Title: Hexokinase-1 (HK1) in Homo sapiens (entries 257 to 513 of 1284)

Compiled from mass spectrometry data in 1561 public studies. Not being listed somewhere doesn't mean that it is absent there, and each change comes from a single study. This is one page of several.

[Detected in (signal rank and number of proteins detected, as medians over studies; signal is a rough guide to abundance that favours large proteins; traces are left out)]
- lung tumor [no. 320 of 4700 (5 studies, 130 to 540)]
- intervertebral disc (Homo sapiens with Mycobacterium tuberculosis) [no. 180 of 1400 (1 study)]
- luminal progenitor cells [no. 360 of 5800 (1 study)]
- Ewing sarcoma xenograft tumors (Homo sapiens with Mus musculus) [no. 350 of 5600 (1 study)]
- HaCaT cells (Homo sapiens with Human alphaherpesvirus 1) [no. 360 of 5800 (1 study)]
- HCA2 fibroblasts [no. 210 of 2000 (1 study)]
- SGBS preadipocytes [no. 240 of 2600 (1 study)]
- BT-549 cells [no. 370 of 5900 (4 studies, 160 to 970)]
- RMG-1 cells [no. 240 of 2500 (1 study)]
- temporal artery [no. 310 of 4200 (1 study)]
- 2102Ep cells [no. 270 of 3200 (1 study)]
- CHME3 cells [no. 300 of 3800 (1 study)]
- skin fibroblasts [no. 310 of 4100 (9 studies, middle half 300 to 480)]
- liver endothelial cells [no. 440 of 8400 (1 study)]
- NCI-H838 cells [no. 270 of 3100 (1 study)]
- granulosa cells [no. 310 of 4000 (4 studies, 180 to 600)]
- transplanted colon organoids [no. 330 of 4700 (1 study)]
- stem cell-derived cardiomyocyte aggregates [no. 310 of 4000 (1 study)]
- RPE1 cells [no. 260 of 3000 (6 studies, 180 to 890)]
- heart [no. 220 of 2000 (5 studies, 180 to 400)]
- LNCaP cells [no. 350 of 5000 (8 studies, middle half 220 to 540)]
- stem cell-derived cerebral organoids [no. 370 of 5600 (1 study)]
- alveoli [no. 190 of 1400 (1 study)]
- ChiPS4 cells [no. 310 of 3900 (1 study)]
- KCNR cells [no. 470 of 8700 (1 study)]
- T47D cells [no. 330 of 4300 (8 studies, middle half 190 to 430)]
- olfactory mucosa [no. 290 of 3300 (1 study)]
- cardiac endothelial cells [no. 470 of 8400 (1 study)]
- metastatic pancreatic ductal adenocarcinoma tumor [no. 430 of 7000 (1 study)]
- trophectoderm stem cells [no. 280 of 3000 (1 study)]
- PeTa cells [no. 310 of 3700 (1 study)]
- OECM-1 cells [no. 420 of 6700 (1 study)]
- Mast97 cells [no. 480 of 8700 (1 study)]
- intermediate monocytes [no. 330 of 4100 (1 study)]
- SH-SY5Y cells [no. 440 of 7100 (15 studies, middle half 320 to 600)]
- NCH82 cells [no. 260 of 2600 (1 study)]
- brainstem organoids [no. 290 of 3000 (1 study)]
- RKO cells [no. 390 of 5600 (8 studies, middle half 320 to 450)]
- gastric tumor stroma [no. 210 of 1500 (1 study)]
- sonicate fluid [no. 270 of 2700 (1 study)]
- patient-derived glioblastoma cells [no. 340 of 4100 (1 study)]
- CuFi-5 cells [no. 320 of 3700 (1 study)]
- gastric cancer cell lines [no. 460 of 7500 (1 study)]
- SCC-25 cells [no. 300 of 3300 (1 study)]
- dermal fibroblasts [no. 390 of 5300 (10 studies, middle half 340 to 490)]
- PEO1 cells [no. 420 of 6300 (1 study)]
- MCF10A cells [no. 310 of 3400 (11 studies, middle half 280 to 440)]
- upper respiratory tract swabs (Homo sapiens with Severe acute respiratory syndrome coronavirus 2) [no. 180 of 1200 (1 study)]
- AC16 cells (Homo sapiens with Severe acute respiratory syndrome coronavirus 2) [no. 350 of 4400 (1 study)]
- patient-derived tumoroids [no. 440 of 6600 (1 study)]
- WaGa cells (Homo sapiens with Merkel cell polyomavirus) [no. 350 of 4200 (1 study)]
- iPSC-derived retinal pigment epithelium [no. 470 of 7600 (1 study)]
- embryoid bodies [no. 460 of 7200 (1 study)]
- blood outgrowth endothelial cells [no. 500 of 8300 (1 study)]
- lung endothelial cells [no. 500 of 8500 (1 study)]
- mammary epithelial and breast cancer cell lines [no. 360 of 4300 (1 study)]
- T cells [no. 330 of 3700 (7 studies, 180 to 1400)]
- iPSC-derived astrocytes [no. 450 of 6800 (4 studies, 67 to 620)]
- myoblasts [no. 280 of 2700 (2 studies, 220 to 350)]
- trophoblast stem cells [no. 400 of 5200 (2 studies, 270 to 520)]
- gastric tumor tissue [no. 210 of 1500 (1 study)]
- MFM223 and MDA-MB-231 cells [no. 460 of 6900 (1 study)]
- NP/inner annulus fibrosus [no. 170 of 990 (1 study)]
- RD cells (Homo sapiens with Enterovirus A71) [no. 280 of 2600 (1 study)]
- Patu-T cells [no. 290 of 2800 (1 study)]
- SCaBER cells [no. 410 of 5400 (1 study)]
- endothelial colony forming cells [no. 510 of 8300 (1 study)]
- HT-1080 cells [no. 400 of 5000 (5 studies, 120 to 610)]
- coronary artery endothelial cells [no. 350 of 3900 (4 studies, 210 to 1400)]
- kidney endothelial cells [no. 520 of 8500 (1 study)]
- melanoma [no. 480 of 7300 (3 studies, 230 to 670)]
- VCaP cells [no. 450 of 6300 (2 studies, 190 to 710)]
- LNCaP-abl cells [no. 240 of 1900 (1 study)]
- A-498 cells [no. 410 of 5300 (2 studies, 260 to 560)]
- epidermis [no. 220 of 1400 (4 studies, 80 to 260)]
- SK-MEL-28 cells [no. 480 of 7000 (2 studies, 370 to 590)]
- skin organoid epidermis [no. 480 of 7100 (1 study)]
- iPSC-derived midbrain dopaminergic neurons [no. 480 of 6800 (2 studies, 430 to 520)]
- RPTEC/TERT1 cells [no. 370 of 4000 (1 study)]
- CD34+ hematopoietic stem/progenitor cells [no. 490 of 7000 (1 study)]
- dental pulp stem cells [no. 390 of 4400 (1 study)]
- QBI-293 cells [no. 500 of 7000 (1 study)]
- HMC3 cells [no. 530 of 8100 (2 studies, 400 to 670)]
- olfactory neuroepithelial cells [no. 320 of 2900 (1 study)]
- prostate tumor xenograft [no. 230 of 1500 (1 study)]
- NCI-H929 cells [no. 550 of 8500 (1 study)]
- lymphoblastoid cells [no. 360 of 3600 (2 studies, 340 to 380)]
- thoracic aorta [no. 500 of 6800 (1 study)]
- ERα-CALUX cells [no. 410 of 4700 (1 study)]
- MEG-01 cells [no. 510 of 7300 (2 studies, 220 to 810)]
- keratinocytes [no. 380 of 4000 (5 studies, 330 to 410)]
- induced hepatocytes [no. 460 of 5900 (1 study)]
- brain endothelial cells [no. 560 of 8500 (1 study)]
- foreskin fibroblasts [no. 330 of 3000 (3 studies, 210 to 1200)]
- skeletal muscle myotubes [no. 360 of 3400 (2 studies, 120 to 590)]
- SK-N-SH cells (Homo sapiens with Japanese encephalitis virus) [no. 340 of 3200 (1 study)]
- bronchial epithelial cells [no. 370 of 3600 (2 studies, 270 to 460)]
- MAST109 cells [no. 570 of 8700 (1 study)]
- triple-negative breast cancer cells [no. 290 of 2300 (1 study)]
- NCI-H1975 cells [no. 460 of 5500 (2 studies, 270 to 640)]
- CD34+ bone marrow cells [no. 400 of 4100 (1 study)]
- NALM-6 cells [no. 560 of 8100 (1 study)]
- lung microvascular endothelial cells [no. 420 of 4600 (1 study)]
- decidua [no. 270 of 1900 (1 study)]
- KBM-7 cells [no. 540 of 7500 (1 study)]
- SK-N-SH cells [no. 360 of 3300 (1 study)]
- colon [no. 410 of 4300 (9 studies, middle half 240 to 700)]
- high-grade glioma [no. 370 of 3500 (2 studies, 340 to 400)]
- BLM cells [no. 550 of 7700 (1 study)]
- nasal mucosa [no. 310 of 2400 (2 studies, 110 to 500)]
- SK-N-SH cells (Homo sapiens with West Nile virus) [no. 350 of 3200 (1 study)]
- A549 cells (Homo sapiens with Human adenovirus C serotype 5) [no. 470 of 5600 (1 study)]
- 451Lu cells [no. 390 of 4000 (1 study)]
- MDA-MB-231 cells [no. 400 of 4100 (40 studies, middle half 250 to 570)]
- pancreatic tumor [no. 450 of 5100 (4 studies, 270 to 550)]
- DKFZ-BT40 cells [no. 470 of 5600 (1 study)]
- IMR-90 cells [no. 540 of 7500 (1 study)]
- BT-20 cells [no. 490 of 6000 (2 studies, 240 to 730)]
- carotid atherosclerotic plaque [no. 350 of 3000 (2 studies, 160 to 540)]
- iPSC-derived cortical neurons [no. 470 of 5500 (2 studies, 65 to 870)]
- medulla oblongata [no. 340 of 2900 (1 study)]
- cholangiocytes [no. 550 of 7500 (1 study)]
- CD8+ T cells [no. 310 of 2400 (4 studies, 230 to 490)]
- OV231 cells [no. 540 of 7200 (1 study)]
- myoblasts (Homo sapiens with Zika virus) [no. 370 of 3300 (1 study)]
- iPSC-derived myoblasts [no. 490 of 5700 (1 study)]
- lung adenocarcinoma cells [no. 480 of 5600 (3 studies, 330 to 770)]
- muscle-tendon tissue [no. 350 of 3000 (1 study)]
- thymus [no. 360 of 3100 (1 study)]
- KGN cells [no. 410 of 4100 (3 studies, 280 to 490)]
- cardiac fibroblasts [no. 370 of 3200 (2 studies, 170 to 570)]
- enteroids [no. 520 of 6300 (1 study)]
- RD cells [no. 580 of 7700 (2 studies, 270 to 900)]
- prostate [no. 330 of 2500 (4 studies, 190 to 580)]
- aortic endothelial cells [no. 520 of 6100 (2 studies, 520 to 530)]
- H9 embryonic stem cells [no. 460 of 4600 (1 study)]
- colon submucosa/wall [no. 370 of 3000 (1 study)]
- brain capillary [no. 130 of 390 (1 study)]
- uterosacral ligament [no. 200 of 870 (1 study)]
- testis [no. 510 of 5700 (1 study)]
- BJ fibroblasts [no. 340 of 2500 (1 study)]
- colorectal adenoma [no. 490 of 5200 (2 studies, 340 to 640)]
- thrombus [no. 290 of 1800 (2 studies, 120 to 460)]
- MNT-1 cells [no. 520 of 5800 (2 studies, 410 to 630)]
- C-28/I2 cells [no. 420 of 3800 (1 study)]
- KM12SM cells [no. 560 of 6700 (1 study)]
- MD55A3 cells [no. 600 of 7700 (1 study)]
- bronchial epithelial cells (Homo sapiens with Severe acute respiratory syndrome-related coronavirus) [no. 510 of 5400 (1 study)]
- ECRF24 cells [no. 400 of 3300 (1 study)]
- monocyte-derived dendritic cells [no. 320 of 2100 (1 study)]
- SK-BR-3 cells [no. 520 of 5600 (3 studies, 100 to 1500)]
- bile duct [no. 480 of 4600 (1 study)]
- monocytes [no. 380 of 2900 (4 studies, 230 to 570)]
- HLE-B3 cells [no. 480 of 4600 (1 study)]
- meibomian gland carcinoma cells [no. 440 of 3800 (1 study)]
- cerebellar cortex [no. 240 of 1100 (2 studies, 82 to 400)]
- intestinal epithelial cell monolayers [no. 530 of 5500 (1 study)]
- SaOS-2 cells [no. 600 of 7000 (1 study)]
- adipocytes [no. 440 of 3700 (2 studies, 170 to 710)]
- SK-OV-3 cells [no. 480 of 4400 (4 studies, 220 to 940)]
- cytotrophoblast progenitor cells [no. 390 of 2900 (1 study)]
- skin dermal-epidermal junction [no. 220 of 920 (1 study)]
- prostate cancer organoids [no. 610 of 7100 (1 study)]
- SKOV3-IP1 cells [no. 580 of 6300 (1 study)]
- Burkitt lymphoma tumor [no. 510 of 4900 (1 study)]
- esophageal epithelium [no. 370 of 2500 (1 study)]
- bladder cancer cell lines [no. 520 of 4900 (1 study)]
- H292 cells [no. 300 of 1700 (1 study)]
- microglia [no. 630 of 7200 (1 study)]
- monocyte-derived macrophages [no. 460 of 3900 (10 studies, middle half 240 to 600)]
- PNT1A cells [no. 550 of 5300 (1 study)]
- SK-N-BE(2)-C cells [no. 520 of 4700 (1 study)]
- testicular peritubular cells [no. 380 of 2600 (2 studies, 320 to 440)]
- air-liquid interface bronchial epithelial cultures (Homo sapiens with Rhinovirus C) [no. 330 of 1900 (1 study)]
- B cells [no. 410 of 2900 (3 studies, 80 to 440)]
- soleus muscle [no. 520 of 4700 (2 studies, 400 to 640)]
- trophectoderm-like cells [no. 710 of 8600 (1 study)]
- oral squamous cell carcinoma tissue [no. 320 of 1700 (1 study)]
- CaOV3 cells [no. 540 of 5000 (1 study)]
- colorectal tumor [no. 490 of 4000 (5 studies, 430 to 870)]
- aortic valve [no. 480 of 3800 (1 study)]
- HFF cells infected with parasites (Toxoplasma gondii with Homo sapiens) [no. 490 of 4000 (1 study)]
- choroid plexus organoids [no. 620 of 6300 (1 study)]
- SW480 and SW620 cells [no. 470 of 3700 (1 study)]
- kidney tubules [no. 550 of 5000 (1 study)]
- bronchial epithelial cells (Homo sapiens with Severe acute respiratory syndrome coronavirus 2) [no. 570 of 5400 (1 study)]
- neuroblastoma cells [no. 380 of 2300 (2 studies, 200 to 550)]
- brain organoids (Homo sapiens with Oropouche virus) [no. 570 of 5200 (1 study)]
- umbilical cord blood [no. 370 of 2200 (1 study)]
- umbilical vein endothelial cells [no. 510 of 4100 (6 studies, 260 to 940)]
- acute myeloid leukemia cells [no. 520 of 4300 (1 study)]
- mobilized peripheral blood CD34+ cells [no. 720 of 8300 (1 study)]
- THP-1 macrophages (Homo sapiens with Vaccinia virus) [no. 680 of 7200 (1 study)]
- cultured breast cell line [no. 670 of 6900 (1 study)]
- HEL92.1.7 cells [no. 610 of 5800 (1 study)]
- HFE145 cells [no. 390 of 2400 (1 study)]
- WPMY-1 cells [no. 450 of 3100 (1 study)]
- subplate [no. 230 of 830 (1 study)]
- prostate cancer cells [no. 540 of 4500 (4 studies, 360 to 1100)]
- placental villi (Homo sapiens with Zika virus) [no. 460 of 3200 (1 study)]
- LS180 cells [no. 850 of 11000 (1 study)]
- urinary bladder [no. 450 of 3100 (2 studies, 360 to 540)]
- MRC-5 cells [no. 480 of 3500 (3 studies, 200 to 510)]
- breast [no. 420 of 2600 (5 studies, 220 to 660)]
- colon organoids [no. 610 of 5400 (2 studies, 420 to 790)]
- BE(2)-C cells [no. 610 of 5400 (2 studies, 300 to 920)]
- OVSAHO cells [no. 580 of 5000 (1 study)]
- SNU-423 cells [no. 670 of 6600 (1 study)]
- chorionic villi [no. 280 of 1100 (2 studies, 160 to 400)]
- SK-MEL-147 cells [no. 740 of 8000 (1 study)]
- kidney cortex [no. 460 of 3100 (3 studies, 290 to 570)]
- MIA PaCa-2 cells [no. 590 of 5000 (12 studies, middle half 420 to 860)]
- lymphoma cell lines [no. 790 of 9100 (1 study)]
- skin [no. 450 of 2900 (13 studies, middle half 370 to 570)]
- 22Rv1 cells [no. 590 of 5100 (9 studies, middle half 520 to 680)]
- pancreatic cancer cells [no. 660 of 6300 (3 studies, 290 to 860)]
- HAP1 cells [no. 700 of 7000 (12 studies, middle half 510 to 1000)]
- placental villi [no. 480 of 3200 (1 study)]
- pancreas [no. 570 of 4500 (5 studies, 340 to 910)]
- peripheral blood leukocytes [no. 540 of 4100 (1 study)]
- A673 cells [no. 650 of 5900 (2 studies, 460 to 840)]
- HFF-1 cells [no. 580 of 4700 (4 studies, 280 to 760)]
- neurons [no. 640 of 5800 (1 study)]
- AC16 cells [no. 680 of 6500 (2 studies, 480 to 880)]
- NT2 cells [no. 660 of 6100 (2 studies, 620 to 700)]
- colon mucosa [no. 520 of 3700 (4 studies, 460 to 710)]
- naive B cells [no. 490 of 3300 (2 studies, 450 to 520)]
- cultured adipocytes [no. 660 of 6000 (1 study)]
- A1847 cells [no. 560 of 4400 (1 study)]
- NCI-H660 cells [no. 830 of 9500 (1 study)]
- NBL-S cells [no. 540 of 3900 (1 study)]
- Calu-3 cells (Homo sapiens with Severe acute respiratory syndrome coronavirus 2) [no. 740 of 7400 (4 studies, 240 to 1400)]
- fibroblastic foci [no. 390 of 2000 (2 studies, 240 to 530)]
- SW480 cells [no. 720 of 6900 (7 studies, 530 to 1200)]
- skull [no. 560 of 4200 (2 studies)]
- SK-MEL-2 cells [no. 700 of 6600 (1 study)]
- vertebral bone marrow [no. 240 of 760 (1 study)]
- SW1990 cells [no. 730 of 7000 (1 study)]
- BxPC-3 cells [no. 510 of 3300 (3 studies, 500 to 620)]
- brown adipocytes [no. 480 of 3100 (1 study)]
- dermal microvascular endothelial cells [no. 720 of 6700 (2 studies, 430 to 1000)]
- pancreatic tumor stroma [no. 380 of 1900 (1 study)]
- iPSC-derived cardiomyocyte differentiation culture [no. 580 of 4400 (1 study)]
- KM12C cells [no. 720 of 6800 (1 study)]
- OVCAR-3 cells [no. 830 of 8700 (2 studies, 660 to 1000)]
- UMRC-2 cells [no. 440 of 2400 (1 study)]
- T-ALL cells [no. 620 of 4800 (2 studies, 350 to 880)]
- cancer cell lines [no. 740 of 6900 (2 studies, 480 to 1000)]
- HD-MB03 cells [no. 590 of 4300 (2 studies, 450 to 720)]
- seminal vesicle [no. 380 of 1800 (1 study)]
- oral squamous cell carcinoma [no. 600 of 4600 (1 study)]
- intervertebral disc [no. 340 of 1400 (1 study)]
- trigeminal ganglion [no. 430 of 2300 (1 study)]
- skeletal muscle fibers [no. 420 of 2200 (7 studies, 280 to 500)]
- DAOY cells [no. 690 of 5900 (2 studies, 680 to 710)]
- Calu-3 cells [no. 780 of 7400 (2 studies, 160 to 1400)]
- glomerulus [no. 350 of 1400 (5 studies, 180 to 540)]